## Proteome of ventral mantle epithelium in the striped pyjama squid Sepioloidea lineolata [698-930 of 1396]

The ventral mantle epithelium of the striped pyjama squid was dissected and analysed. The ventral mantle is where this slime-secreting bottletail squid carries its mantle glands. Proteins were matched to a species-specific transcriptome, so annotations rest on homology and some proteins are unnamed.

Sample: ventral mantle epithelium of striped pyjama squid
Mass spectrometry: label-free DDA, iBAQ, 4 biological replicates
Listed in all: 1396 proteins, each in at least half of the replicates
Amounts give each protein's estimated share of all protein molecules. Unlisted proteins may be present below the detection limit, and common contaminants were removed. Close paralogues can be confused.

m.17162 – Probable maleylacetoacetate isomerase 2: 37 ppm, detected in 3 of 4
m.36902: 37 ppm
m.2700 – Fatty acid-binding protein, heart: 37 ppm
m.48372 – Saccharopine dehydrogenase-like oxidoreductase: 36 ppm
m.54847 – Thioredoxin-dependent peroxide reductase, mitochondrial: 36 ppm, detected in 3 of 4
m.28658 – Copine-3 {ECO:0000305}: 36 ppm
m.7636 – Transcription elongation factor B polypeptide 1: 36 ppm, detected in 3 of 4
m.2728 – Laminin subunit alpha-4: 36 ppm, detected in 3 of 4
m.16980 – 60S ribosomal protein L23: 36 ppm
m.42216: 36 ppm
m.12865 – 60S ribosomal protein L15: 36 ppm
m.33514 – Thymidine phosphorylase: 36 ppm
m.19692 – Universal stress protein YxiE: 36 ppm
m.36390 – Succinate dehydrogenase: 36 ppm
m.46885 – Titin: 36 ppm
m.16431 – Transmembrane emp24 domain-containing protein 10: 35 ppm, detected in 2 of 4
m.7243 – Opioid growth factor receptor-like protein 1: 35 ppm, detected in 3 of 4
m.52171 – Thioredoxin domain-containing protein 17: 35 ppm, detected in 3 of 4
m.19293 – Allograft inflammatory factor 1-like: 35 ppm
m.25276 – 2-oxoisovalerate dehydrogenase subunit beta, mitochondrial: 35 ppm, detected in 2 of 4
m.30771 – Protein E(sev)2B: 35 ppm
m.44894 – Titin: 34 ppm
m.38997: 34 ppm
m.45675 – 10 kDa heat shock protein, mitochondrial: 34 ppm
m.55743 – Pyruvate carboxylase 1: 34 ppm
m.23369: 34 ppm
m.35088 – Ribose-phosphate pyrophosphokinase 3, chloroplastic: 34 ppm, detected in 3 of 4
m.21861 – 60S ribosomal protein L32: 34 ppm
m.15327 – Elongation factor 1-delta: 34 ppm
m.15790 – Small nuclear ribonucleoprotein-associated protein B': 34 ppm
m.22764 – Sorbitol dehydrogenase: 34 ppm, detected in 3 of 4
m.59363 – Tryptophan--tRNA ligase, cytoplasmic: 34 ppm, detected in 2 of 4
m.44137 – Angiopoietin-related protein 4: 33 ppm, detected in 3 of 4
m.23318 – Prohibitin: 33 ppm
m.24748: 33 ppm
m.38288 – Alpha-2-macroglobulin-like protein 1: 33 ppm
m.29880 – UPF0160 protein MYG1, mitochondrial: 33 ppm
m.49903 – Titin: 33 ppm, detected in 3 of 4
m.20954 – Selenium-binding protein 1: 33 ppm, detected in 2 of 4
m.21945 – 3-hydroxyisobutyrate dehydrogenase, mitochondrial: 32 ppm, detected in 3 of 4
m.56673 – Electroneutral sodium bicarbonate exchanger 1: 32 ppm
m.26843 – Ras-related protein Ral-A: 32 ppm
m.50463 – Serine/threonine-protein phosphatase PP1-gamma catalytic subunit {ECO:0000250: 32 ppm
m.27756 – Obg-like ATPase 1 {ECO:0000255: 32 ppm
m.39125 – Serine/threonine-protein phosphatase 2B catalytic subunit 2: 32 ppm
m.20639 – Disks large 1 tumor suppressor protein: 32 ppm
m.15636 – 40S ribosomal protein S5: 32 ppm, detected in 3 of 4
m.1019: 32 ppm, detected in 2 of 4
m.50199: 31 ppm
m.61227 – Heme-binding protein 2: 31 ppm, detected in 3 of 4
m.37002 – Glutamate dehydrogenase, mitochondrial: 31 ppm
m.17735 – NADH dehydrogenase: 31 ppm
m.47525 – V-type proton ATPase catalytic subunit A: 31 ppm
m.40179 – 60S ribosomal protein L3: 31 ppm
m.18634: 30 ppm, detected in 3 of 4
m.21430 – Histone H2B, gonadal: 30 ppm, detected in 3 of 4
m.27322 – Inter-alpha-trypsin inhibitor heavy chain H3: 30 ppm
m.26732 – Collagen alpha-1(XII) chain: 30 ppm
m.28851 – Beta-lactamase domain-containing protein 2: 30 ppm
m.20085 – Cytochrome b-c1 complex subunit 2, mitochondrial: 30 ppm
m.37594 – Peptidyl-prolyl cis-trans isomerase: 30 ppm, detected in 3 of 4
m.26084 – 3-hydroxyisobutyryl-CoA hydrolase, mitochondrial: 30 ppm
m.36534 – Deoxyribonuclease gamma: 30 ppm, detected in 3 of 4
m.24514 – 26S protease regulatory subunit 6A: 30 ppm
m.41891 – Collagen alpha-1(XII) chain: 30 ppm, detected in 3 of 4
m.49896 – Titin: 29 ppm
m.18310 – Programmed cell death 6-interacting protein: 29 ppm
m.17752 – GDP-mannose 4,6 dehydratase: 29 ppm, detected in 3 of 4
m.7464 – Non-syndromic hearing impairment protein 5: 29 ppm
m.60031 – Ribosomal protein S6 kinase alpha-3: 29 ppm, detected in 3 of 4
m.53190 – Integrin beta pat-3: 29 ppm, detected in 2 of 4
m.36119 – Probable isocitrate dehydrogenase: 29 ppm
m.49274 – 40S ribosomal protein S9: 29 ppm, detected in 3 of 4
m.2130: 29 ppm, detected in 3 of 4
m.13373 – Peptidyl-prolyl cis-trans isomerase FKBP2: 29 ppm, detected in 3 of 4
m.51310 – Acetyl-CoA acetyltransferase A, mitochondrial: 28 ppm
m.55668 – Complement component 1 Q subcomponent-binding protein, mitochondrial: 28 ppm
m.46519 – Galectin-9: 28 ppm, detected in 2 of 4
m.36199 – Guanine nucleotide-binding protein G(o) subunit alpha: 28 ppm, detected in 3 of 4
m.23370 – Reticulocalbin-2: 28 ppm
m.8597 – Proteasome subunit beta type-7: 28 ppm, detected in 3 of 4
m.24471 – Glyoxylate reductase/hydroxypyruvate reductase: 28 ppm
m.33860 – T-complex protein 1 subunit epsilon: 28 ppm
m.39159 – T-complex protein 1 subunit zeta: 28 ppm
m.5492: 28 ppm, detected in 3 of 4
m.49728 – Serine--tRNA ligase, cytoplasmic: 27 ppm
m.34262 – Titin: 27 ppm
m.29433 – Neural cell adhesion molecule 1: 27 ppm
m.45368 – Troponin I: 27 ppm
m.45086 – Atlastin-2: 27 ppm
m.24139 – ER membrane protein complex subunit 1: 27 ppm, detected in 3 of 4
m.16040 – Ras-related protein Rab-11B: 27 ppm
m.35761 – Ubiquilin-1: 27 ppm, detected in 3 of 4
m.43086 – Translocon-associated protein subunit alpha: 27 ppm, detected in 3 of 4
m.33798 – Heat shock 70 kDa protein 4: 27 ppm
m.41671 – Prosaposin: 27 ppm
m.36495 – cAMP-dependent protein kinase catalytic subunit: 27 ppm
m.33671 – Phosphate carrier protein, mitochondrial: 27 ppm
m.12965: 26 ppm, detected in 3 of 4
m.39929 – Acyl-CoA-binding protein: 26 ppm
m.32332 – EH domain-containing protein 1 {ECO:0000305}: 26 ppm
m.174 – Pyruvate carboxylase 1: 26 ppm
m.43061 – N-acetyl-D-glucosamine kinase: 26 ppm
m.39343 – 1,4-alpha-glucan-branching enzyme: 26 ppm
m.16108 – Transforming growth factor-beta-induced protein ig-h3: 26 ppm, detected in 3 of 4
m.28756 – Cathepsin L: 25 ppm, detected in 3 of 4
m.24626 – Purine nucleoside phosphorylase: 25 ppm
m.41853 – MAM and LDL-receptor class A domain-containing protein 1: 25 ppm
m.38047 – V-type proton ATPase subunit B: 25 ppm
m.52346 – UTP--glucose-1-phosphate uridylyltransferase: 25 ppm
m.23108 – Calmodulin: 25 ppm, detected in 2 of 4
m.26747 – 40S ribosomal protein S6: 25 ppm, detected in 3 of 4
m.37991 – Synaptobrevin homolog YKT6: 25 ppm, detected in 3 of 4
m.18381: 25 ppm, detected in 2 of 4
m.27377 – Dematin: 25 ppm
m.28186 – Ras-related protein Rab-14: 25 ppm
m.39958 – von Willebrand factor A domain-containing protein 8: 24 ppm
m.45128 – N-terminal EF-hand calcium-binding protein 3: 24 ppm, detected in 3 of 4
m.20452 – Proteasome subunit beta type-5: 24 ppm
m.33626 – Nicotinamide/nicotinic acid mononucleotide adenylyltransferase 1 {ECO:0000305}: 24 ppm, detected in 3 of 4
m.46092 – Neural cell adhesion molecule 2: 24 ppm
m.41071 – Glutamine synthetase: 24 ppm
m.44590 – Bleomycin hydrolase: 24 ppm
m.31518 – Plasma membrane calcium-transporting ATPase 2: 24 ppm
m.16702 – ATP-dependent RNA helicase DDX19A: 24 ppm
m.32950: 24 ppm
m.25860 – Proteasome subunit alpha type-6: 24 ppm
m.19797 – 60S ribosomal protein L12: 24 ppm, detected in 3 of 4
m.44377 – Protein henna: 24 ppm, detected in 2 of 4
m.12130 – Translocon-associated protein subunit delta: 24 ppm, detected in 3 of 4
m.22603 – Adenylyl cyclase-associated protein 1: 24 ppm
m.26573 – Ornithine carbamoyltransferase, mitochondrial: 23 ppm
m.42330: 23 ppm
m.25932 – Sodium/calcium exchanger 1: 23 ppm
m.47280 – Clathrin heavy chain 1: 23 ppm
m.15412 – Translocon-associated protein subunit gamma: 23 ppm, detected in 2 of 4
m.15976 – Mesencephalic astrocyte-derived neurotrophic factor: 23 ppm, detected in 3 of 4
m.42994 – Serine/arginine-rich splicing factor 4: 23 ppm, detected in 2 of 4
m.26489 – Isocitrate dehydrogenase: 23 ppm, detected in 3 of 4
m.22449 – Uroporphyrinogen-III synthase: 23 ppm
m.17884 – 60S ribosomal protein L21: 23 ppm, detected in 3 of 4
m.36867 – Cullin-associated NEDD8-dissociated protein 1: 23 ppm
m.15894: 23 ppm, detected in 3 of 4
m.10792 – NADH dehydrogenase: 23 ppm
m.34335: 23 ppm, detected in 2 of 4
m.20218 – Succinyl-CoA ligase: 23 ppm, detected in 3 of 4
m.8827 – Dolichyl-diphosphooligosaccharide--protein glycosyltransferase subunit 2: 23 ppm
m.14523 – Peptidyl-prolyl cis-trans isomerase B: 22 ppm, detected in 2 of 4
m.24742 – Aminoacyl tRNA synthase complex-interacting multifunctional protein 2: 22 ppm, detected in 3 of 4
m.7311 – Globin: 22 ppm, detected in 3 of 4
m.7820: 22 ppm
m.30569 – Filamin-A: 22 ppm
m.31866 – Calcium-binding mitochondrial carrier protein SCaMC-2-A: 22 ppm, detected in 2 of 4
m.19506 – Sorting nexin-2: 22 ppm
m.8525 – NADH dehydrogenase: 22 ppm, detected in 3 of 4
m.45699 – Single-strand selective monofunctional uracil DNA glycosylase: 22 ppm, detected in 2 of 4
m.40001 – Putative ferric-chelate reductase 1 homolog: 22 ppm
m.15184 – Small nuclear ribonucleoprotein Sm D1: 22 ppm, detected in 2 of 4
m.16813 – ADP-ribosylation factor 4: 22 ppm, detected in 2 of 4
m.22634 – Putative DMBT1-like protein: 22 ppm, detected in 3 of 4
m.17373 – S-methyl-5'-thioadenosine phosphorylase {ECO:0000255: 22 ppm
m.7684 – 26S proteasome non-ATPase regulatory subunit 8: 21 ppm, detected in 3 of 4
m.50991 – MICOS complex subunit Mic60: 21 ppm
m.18271 – Mitogen-activated protein kinase 1: 21 ppm, detected in 3 of 4
m.34249 – T-complex protein 1 subunit gamma: 21 ppm
m.51311 – Carbamoyl-phosphate synthase: 21 ppm, detected in 3 of 4
m.36609 – Glutamine--tRNA ligase: 21 ppm
m.43914 – LIM zinc-binding domain-containing Nebulette: 21 ppm
m.5018 – NADH dehydrogenase: 21 ppm
m.37041 – Neuronal calcium sensor 1: 21 ppm, detected in 3 of 4
m.50056 – Malignant T-cell-amplified sequence 1: 21 ppm
m.42176 – Trimeric intracellular cation channel type B: 21 ppm, detected in 3 of 4
m.48916: 21 ppm
m.45820 – Dynamin-1: 21 ppm
m.10054 – Eukaryotic translation initiation factor 4E: 21 ppm
m.726 – Ubiquitin-fold modifier 1: 21 ppm, detected in 3 of 4
m.4495: 21 ppm
m.38883: 21 ppm
m.22094 – Dolichyl-diphosphooligosaccharide--protein glycosyltransferase subunit 1: 20 ppm
m.29271 – MICOS complex subunit MIC27: 20 ppm, detected in 3 of 4
m.35295 – Protein-glutamine gamma-glutamyltransferase K: 20 ppm
m.24424 – 60S ribosomal protein L30: 20 ppm, detected in 3 of 4
m.19655 – Septin-7: 20 ppm, detected in 3 of 4
m.37227 – Uncharacterized protein C3orf38 homolog: 20 ppm, detected in 3 of 4
m.16951 – Diphosphomevalonate decarboxylase: 20 ppm, detected in 3 of 4
m.43501 – Integrin-linked protein kinase: 20 ppm
m.24379 – Succinyl-CoA:3-ketoacid coenzyme A transferase 1, mitochondrial: 20 ppm, detected in 2 of 4
m.47157 – Myosin-IIIb: 20 ppm, detected in 3 of 4
m.21606 – UDP-glucose 4-epimerase {ECO:0000250: 20 ppm, detected in 3 of 4
m.31367 – Norsolorinic acid reductase A: 20 ppm, detected in 3 of 4
m.48596 – Arylacetamide deacetylase: 20 ppm
TRINITY_DN24170_c0_g1_i1_frame_4_orf_1: 20 ppm, detected in 2 of 4
m.28068 – T-complex protein 1 subunit delta: 20 ppm
m.28855 – Neutral alpha-glucosidase AB: 20 ppm, detected in 2 of 4
m.21051 – RNA-binding protein Nova-1: 20 ppm, detected in 3 of 4
m.25230 – Stress-70 protein, mitochondrial: 20 ppm
m.19075 – MORN repeat-containing protein 4: 20 ppm, detected in 2 of 4
m.38504 – Dystroglycan: 19 ppm
m.48568 – Protocadherin-17: 19 ppm, detected in 3 of 4
m.16590 – Dual specificity mitogen-activated protein kinase kinase 6: 19 ppm
m.35921 – Mitochondrial fission 1 protein: 19 ppm
m.20869 – V-type proton ATPase subunit G 1: 19 ppm, detected in 2 of 4
m.14000 – Guanine nucleotide-binding protein G(o) subunit alpha: 19 ppm, detected in 3 of 4
m.18937 – Medium-chain specific acyl-CoA dehydrogenase, mitochondrial: 19 ppm
m.405 – Phospholipase D3: 19 ppm, detected in 3 of 4
m.44625 – PDZ and LIM domain protein Zasp: 19 ppm
m.61741 – Ras-related protein Rab-35: 19 ppm, detected in 2 of 4
m.14601 – F-actin-capping protein subunit beta: 19 ppm
m.14361 – Dynactin subunit 2: 19 ppm, detected in 3 of 4
m.47131 – 40S ribosomal protein S25: 19 ppm, detected in 2 of 4
m.39022: 19 ppm, detected in 2 of 4
m.48997: 19 ppm, detected in 3 of 4
m.37246: 19 ppm, detected in 2 of 4
m.25490 – Serpin B9: 18 ppm
m.37343 – ADP-ribosylation factor-like protein 8A: 18 ppm, detected in 3 of 4
m.30615 – 26S proteasome non-ATPase regulatory subunit 14: 18 ppm, detected in 3 of 4
m.36846 – Pyrroline-5-carboxylate reductase 3: 18 ppm
m.36912: 18 ppm, detected in 3 of 4
m.38977 – T-complex protein 1 subunit beta: 18 ppm
m.42563 – Tropomyosin-2: 18 ppm, detected in 3 of 4
m.40957 – Cell death activator CIDE-3: 18 ppm, detected in 2 of 4
m.32600 – Protein lin-7 homolog C: 18 ppm
m.5280 – Actin-5C: 18 ppm, detected in 2 of 4
m.59678 – Trans-2-enoyl-CoA reductase, mitochondrial: 18 ppm
m.24750 – Ubiquitin carboxyl-terminal hydrolase isozyme L5: 18 ppm, detected in 3 of 4
m.59175 – Heparanase: 18 ppm
m.61027 – Calmodulin: 18 ppm, detected in 2 of 4
m.57502 – Neurexin-3a: 18 ppm, detected in 3 of 4
m.39078 – Unc-112-related protein: 18 ppm
m.19096 – Nucleoside diphosphate kinase: 18 ppm, detected in 3 of 4
m.958 – Dystonin: 17 ppm, detected in 3 of 4
m.21157: 17 ppm, detected in 3 of 4
m.37199: 17 ppm, detected in 2 of 4